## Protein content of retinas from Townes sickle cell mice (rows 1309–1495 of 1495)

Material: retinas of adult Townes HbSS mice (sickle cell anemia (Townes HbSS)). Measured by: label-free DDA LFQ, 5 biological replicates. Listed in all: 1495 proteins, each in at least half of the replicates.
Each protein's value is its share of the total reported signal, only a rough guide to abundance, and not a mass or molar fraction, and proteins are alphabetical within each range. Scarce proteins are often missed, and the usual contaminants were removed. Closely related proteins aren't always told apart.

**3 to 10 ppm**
Fatty acid CoA ligase Acsl3 (Acsl3); Adhesion G protein-coupled receptor L1 (Adgrl1); Adenylosuccinate synthetase isozyme 1 (Adss1); Adenylosuccinate synthetase isozyme 2 (Adss2); Activator of 90 kDa heat shock protein ATPase homolog 1 (Ahsa1); N-acetylglucosamine-6-phosphate deacetylase (Amdhd2); AP-2 complex subunit sigma (Ap2s1); MICOS complex subunit Mic27 (Apool); Coatomer subunit delta (Arcn1); Arfaptin-1 (Arfip1); Arfaptin-2 (Arfip2).
Rho GTPase-activating protein 1 (Arhgap1); Splicing regulator ARVCF (Arvcf); Pre-mRNA-splicing factor SPF27 (Bcas2); D-beta-hydroxybutyrate dehydrogenase, mitochondrial (Bdh1); Bleomycin hydrolase (Blmh); CaM kinase-like vesicle-associated protein (Camkv); Calpain-2 catalytic subunit (Capn2); Catalase (Cat); Coiled-coil domain-containing protein 177 (Ccdc177); CDKN2A-interacting protein (Cdkn2aip); Cilia- and flagella-associated protein 36 (Cfap36).
Cofilin-2 (Cfl2); Coiled-coil-helix-coiled-coil-helix domain-containing protein 2 (Chchd2); Charged multivesicular body protein 5 (Chmp5); Creatine kinase M-type (Ckm); Coatomer subunit beta' (Copb2); Coatomer subunit epsilon (Cope); Coronin-1C (Coro1c); Carboxypeptidase E (Cpe); Cysteine-rich protein 2 (Crip2); Cullin-5 (Cul5); Cytochrome b5 (Cyb5a).
DDB1- and CUL4-associated factor 8 (Dcaf8); Protein DDI1 homolog 2 (Ddi2); Dolichyl-diphosphooligosaccharide--protein glycosyltransferase 48 kDa subunit (Ddost); ATP-dependent RNA helicase DDX3Y (Ddx3y/D1Pas1/Ddx3x); ATP-dependent RNA helicase DDX42 (Ddx42); Desmin (Des); Diacylglycerol kinase epsilon (Dgke); DmX-like protein 2 (Dmxl2); DnaJ homolog subfamily C member 9 (Dnajc9); Dipeptidyl peptidase 3 (Dpp3); Developmentally-regulated GTP-binding protein 1 (Drg1).
tRNA-dihydrouridine(47) synthase [NAD(P)(+)]-like (Dus3l); Endothelial differentiation-related factor 1 (Edf1); Eukaryotic translation initiation factor 3 subunit D (Eif3d); Eukaryotic translation initiation factor 3 subunit L (Eif3l); Eukaryotic initiation factor 4A-III (Eif4a3); Endonuclease G, mitochondrial (Endog); Epidermal growth factor receptor substrate 15 (Eps15); Filamin-A (Flna); RNA-binding protein FXR1 (Fxr1/Fxr2); Golgi apparatus protein 1 (Glg1); Guanine nucleotide-binding protein subunit alpha-11 (Gna11).
G protein-regulated inducer of neurite outgrowth 1 (Gprin1); Protein C10 (Grcc10); Transcription initiation factor IIA subunit 1 (Gtf2a1); Very-long-chain 3-oxoacyl-CoA reductase (Hsd17b12); Heat shock-related 70 kDa protein 2 (Hspa2); Heat shock protein beta-6 (Hspb6); Basement membrane-specific heparan sulfate proteoglycan core protein (Hspg2); Immunoglobulin heavy constant mu (Ighm); Interleukin enhancer-binding factor 2 (Ilf2); Integrin alpha-V (Itgav); Junction plakoglobin (Jup).
Kinesin light chain 4 (Klc4); Importin subunit alpha-1 (Kpna2); Neural cell adhesion molecule L1 (L1cam); Leucine-rich HEV glycoprotein (Lrg1); Acyl-protein thioesterase 2 (Lypla2); Cation-dependent mannose-6-phosphate receptor (M6pr); Microtubule-actin cross-linking factor 1, isoforms 1/2/3/4 (Macf1); MAP kinase-activating death domain protein (Madd); Male-enhanced antigen 1 (Mea1); Microfibrillar-associated protein 1B (Mfap1b/Mfap1a); Small ribosomal subunit protein uS5m (Mrps5).
Metastasis-associated protein MTA2 (Mta2); Mitochondrial amidoxime reducing component 2 (Mtarc2); C-1-tetrahydrofolate synthase, cytoplasmic (Mthfd1); Monofunctional C1-tetrahydrofolate synthase, mitochondrial (Mthfd1l); Matrix-remodeling-associated protein 7 (Mxra7); Unconventional myosin-VI (Myo6); NADH dehydrogenase [ubiquinone] 1 alpha subcomplex subunit 12 (Ndufa12); NADH dehydrogenase [ubiquinone] 1 alpha subcomplex subunit 5 (Ndufa5); N-terminal EF-hand calcium-binding protein 2 (Necab2); Neurofilament heavy polypeptide (Nefh); NIF3-like protein 1 (Nif3l1).
Neuroligin-3 (Nlgn3); NPC intracellular cholesterol transporter 1 (Npc1); Nuclear pore complex protein Nup155 (Nup155); Opticin (Optc); Pyruvate carboxylase, mitochondrial (Pc); Phosphoenolpyruvate carboxykinase [GTP], mitochondrial (Pck2); 2',5'-phosphodiesterase 12 (Pde12); Protein disulfide-isomerase A4 (Pdia4); PDZ and LIM domain protein 1 (Pdlim1); Phosphatidylinositol-binding clathrin assembly protein (Picalm); Phosphatidylinositol 5-phosphate 4-kinase type-2 alpha (Pip4k2a).
Phosphatidylinositol 5-phosphate 4-kinase type-2 beta (Pip4k2b); Pleckstrin homology domain-containing family B member 1 (Plekhb1); Perilipin-3 (Plin3); Phosphomannomutase 2 (Pmm2); Bifunctional polynucleotide phosphatase/kinase (Pnkp); Purine nucleoside phosphorylase (Pnp); Inorganic pyrophosphatase 2, mitochondrial (Ppa2); Serine/threonine-protein phosphatase 2A 56 kDa regulatory subunit epsilon isoform (Ppp2r5e); Protein phosphatase 3 catalytic subunit alpha (Ppp3ca); Serine/threonine-protein phosphatase 5 (Ppp5c); Protein kinase C beta type (Prkcb).
UPF0461 protein C5orf24 homolog (Q80X32); Uncharacterized protein C1orf198 homolog (Q8C3W1); UPF0598 protein C8orf82 homolog (Q8VE95); Ester hydrolase C11orf54 homolog (Q91V76); Rab11 family-interacting protein 5 (Rab11fip5); Ras-related protein Rab-5A (Rab5a); E3 ubiquitin-protein ligase RBX1 (Rbx1); Large ribosomal subunit protein uL13 (Rpl13a); Large ribosomal subunit protein uL6 (Rpl9); Small ribosomal subunit protein uS7 (Rps5); RNA transcription, translation and transport factor protein (RTRAF).
Saccharopine dehydrogenase-like oxidoreductase (Sccpdh); SEC14-like protein 2 (Sec14l2); Protein transport protein Sec16A (Sec16a); SEC24 homolog C, COPII coat complex component (Sec24c); Selenide, water dikinase 1 (Sephs1); Septin-4 (Septin4); SERPINE1 mRNA-binding protein 1 (Serbp1); Endophilin-B2 (Sh3glb2); Anion exchange protein (Slc4a7); Structural maintenance of chromosomes protein 1A (Smc1a); Structural maintenance of chromosomes protein 3 (Smc3).
Alpha-synuclein (Snca); Staphylococcal nuclease domain-containing protein 1 (Snd1); Sorbin and SH3 domain-containing protein 2 (Sorbs2); Signal recognition particle subunit SRP54 (Srp54); Signal recognition particle receptor subunit beta (Srprb); Surfeit locus protein 4 (Surf4); Surfeit locus protein 6 (Surf6); Transducin beta-like protein 2 (Tbl2); Transcription elongation regulator 1 (Tcerg1); Treacle protein (Tcof1); Thimet oligopeptidase (Thop1).
THUMP domain-containing protein 1 (Thumpd1); Transmembrane emp24 domain-containing protein 4 (Tmed4/Tmed9); Thioredoxin-related transmembrane protein 4 (Tmx4); Tensin-3 (Tns3); Torsin-1A-interacting protein 1 (Tor1aip1); Tropomyosin beta chain (Tpm2); Translin (Tsn); Thioredoxin domain-containing protein 5 (Txndc5); Ubiquitin-protein ligase E3A (Ube3a); Ubiquitin carboxyl-terminal hydrolase 7 (Usp7); Vacuolar protein sorting-associated protein 26B (Vps26b).
Vacuolar protein sorting-associated protein 28 homolog (Vps28); Vacuolar protein sorting-associated protein VTA1 homolog (Vta1); WW domain-binding protein 11 (Wbp11); WW domain-containing oxidoreductase (Wwox); 5'-3' exoribonuclease 2 (Xrn2); Zinc finger protein 428 (Znf428); Zinc finger and SCAN domain-containing protein 26 (Zscan26).

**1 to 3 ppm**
Aminoacyl tRNA synthase complex-interacting multifunctional protein 2 (Aimp2); Proline-rich AKT1 substrate 1 (Akt1s1); Acid ceramidase (Asah1); Calpain small subunit 1 (Capns1); Coxsackievirus and adenovirus receptor homolog (Cxadr); Nucleolar RNA helicase 2 (Ddx21); Dehydrogenase/reductase SDR family member 1 (Dhrs1); GTP-binding protein Di-Ras2 (Diras2); Disks large homolog 1 (Dlg1); Oxaloacetate tautomerase FAHD1, mitochondrial (Fahd1); Transcriptional repressor p66 alpha (Gatad2a); Golgi to ER traffic protein 4 homolog (Get4); Glycerol-3-phosphate dehydrogenase [NAD(+)], cytoplasmic (Gpd1/Gpd1l); Heme oxygenase 2 (Hmox2); GTPase HRas (Hras).
Kinesin-like protein KIF1B (Kif1b); Leucine-rich PPR motif-containing protein, mitochondrial (Lrpprc); Glycogen phosphorylase, liver form (Pygl); Retinol dehydrogenase 5 (Rdh5); Solute carrier family 12 member 2 (Slc12a2); Long-chain fatty acid transport protein 1 (Slc27a1); Synaptosomal-associated protein 47 (Snap47); Threonine synthase-like 1 (Thnsl1); Exportin-7 (Xpo7); Zinc finger CCCH domain-containing protein 4 (Zc3h4).

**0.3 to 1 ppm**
Spermatid perinuclear RNA-binding protein (Strbp).